**IGLV1-40 – Immunoglobulin lambda variable 1-40, Homo sapiens**

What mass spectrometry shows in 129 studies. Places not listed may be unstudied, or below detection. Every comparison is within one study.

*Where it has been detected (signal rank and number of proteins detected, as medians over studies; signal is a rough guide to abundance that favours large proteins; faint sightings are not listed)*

  follicular fluid [#100 of 590 (2 studies, 60 to 150)]
  drain fluid [#170 of 1500 (1 study)]
  tear fluid [#230 of 2400 (5 studies, 150 to 1700)]
  blood [#140 of 710 (1 study)]
  blood serum [#120 of 360 (19 studies, middle half 96 to 150)]
  surgical drain fluid [#260 of 1700 (1 study)]
  bronchoalveolar lavage fluid (Homo sapiens with Severe acute respiratory syndrome coronavirus 2) [#170 of 720 (1 study)]
  blood plasma [#140 of 360 (46 studies, middle half 120 to 180)]
  blood plasma (Homo sapiens with Severe acute respiratory syndrome coronavirus 2) [#150 of 290 (1 study)]
  bronchoalveolar lavage fluid [#380 of 1400 (4 studies, 200 to 660)]
  ocular surface [#430 of 1600 (1 study)]
  dermal interstitial fluid [#240 of 480 (1 study)]
  feces [#270 of 610 (1 study)]
  saliva [#330 of 790 (5 studies, 34 to 440)]
  cerebrospinal fluid [#400 of 1000 (11 studies, middle half 300 to 550)]
  aortic valve [#930 of 3800 (1 study)]
  aqueous humor [#430 of 780 (3 studies, 250 to 1000)]
  sonicate fluid [#550 of 1000 (1 study)]
  urine [#810 of 2100 (4 studies, 230 to 1000)]
  wound fluid [#490 of 750 (1 study)]
  saliva (microbial community with Homo sapiens) [#610 of 1100 (1 study)]
  intervertebral disc [#690 of 1400 (1 study)]
  intervertebral disc (Homo sapiens with Mycobacterium tuberculosis) [#840 of 1400 (1 study)]
  sputum [#980 of 1800 (2 studies, 660 to 1300)]
  lung [#3200 of 9800 (2 studies, 2600 to 3800)]
  melanoma [#2900 of 7300 (1 study)]
  colorectal tumor [#3500 of 10000 (1 study)]
  liver metastasis [#3100 of 7000 (1 study)]
  lung tumor [#3600 of 6800 (2 studies, 2400 to 4700)]
  heart [#2900 of 4200 (1 study)]
  right atrium [#3300 of 5200 (1 study)]
  ovarian tumor [#4100 of 7300 (3 studies, 3300 to 4100)]

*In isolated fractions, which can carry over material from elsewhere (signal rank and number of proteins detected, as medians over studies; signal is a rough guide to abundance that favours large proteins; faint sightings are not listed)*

  blood plasma, extracellular vesicles [#100 of 740 (5 studies, 71 to 180)]
  ascites, soluble fraction [#96 of 380 (1 study)]
  blood serum, extracellular vesicles (Homo sapiens with Mycobacterium tuberculosis) [#110 of 390 (1 study)]
  urine, extracellular vesicles [#300 of 2800 (2 studies, 220 to 390)]
  blood plasma, depleted of abundant proteins [#390 of 3500 (2 studies, 250 to 520)]
  ascites, extracellular vesicles [#390 of 1500 (1 study)]

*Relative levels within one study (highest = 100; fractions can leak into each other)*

  fractions of blood plasma: whole 100, extracellular vesicles 90

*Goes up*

  low molecular weight protein fraction of human serum; gastric carcinoma after surgery vs healthy controls: 2.2-fold (n=13)
  urine of adult people; CKD stage 3 vs healthy controls: 3.1-fold (n=6)
  urine of adult people; CKD stage 5 vs healthy controls: 3.1-fold (n=6)

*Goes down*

  cerebrospinal fluid from human donors; 1% blood spike-in vs no blood: 5.2-fold (n=4)

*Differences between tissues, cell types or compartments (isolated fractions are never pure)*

  Homo sapiens ascites; EV-rich SEC fraction vs bulk protein SEC fraction: 10-fold lower (n=12)